# Tppl, Trehalose 6-phosphate phosphatase in Drosophila melanogaster

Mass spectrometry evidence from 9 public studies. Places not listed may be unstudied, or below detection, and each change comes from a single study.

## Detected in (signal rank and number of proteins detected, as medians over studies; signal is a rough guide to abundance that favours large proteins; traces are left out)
  prepupa [#53 of 6900 (1 study)]
  larva [#120 of 5100 (2 studies, 100 to 140)]
  whole body [#130 of 4300 (2 studies, 100 to 160)]
  flight muscle [#120 of 2200 (1 study)]
  head [#390 of 5100 (2 studies, 260 to 520)]
  midgut [#330 of 2400 (1 study)]
  testis [#790 of 5700 (1 study)]

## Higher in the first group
  intestines of adult Drosophila melanogaster; lgl mutant vs wild type, at 6 h: 1.8-fold (n=3)